PA0781, TonB-dependent receptor, Pseudomonas aeruginosa [Q9I5F7]

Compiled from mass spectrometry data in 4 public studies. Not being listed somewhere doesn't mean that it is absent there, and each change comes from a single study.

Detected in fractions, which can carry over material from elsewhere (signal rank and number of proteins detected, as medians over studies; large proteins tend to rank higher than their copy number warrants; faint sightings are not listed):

  cultured cells, membranes — rank 110 of 430 (1 study)
  cultured cells, culture medium — rank 170 of 590 (1 study)

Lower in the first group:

  aztreonam (4 h) vs untreated 4 h control, in Pseudomonas aeruginosa clinical isolate LESB58 grown in cation-adjusted Mueller-Hinton broth: 9.3× (n=4)
  piperacillin (4 h) vs untreated 4 h control, in Pseudomonas aeruginosa clinical isolate LESB58 grown in cation-adjusted Mueller-Hinton broth: 4.7× (n=4)
  oxaborole-resistant mutant 5 vs wild type, in Pseudomonas aeruginosa cultured in LB medium to early stationary phase: 1.6× (n=4)
  oxaborole-resistant mutant 7 vs wild type, in Pseudomonas aeruginosa cultured in LB medium to early stationary phase: 1.6× (n=4)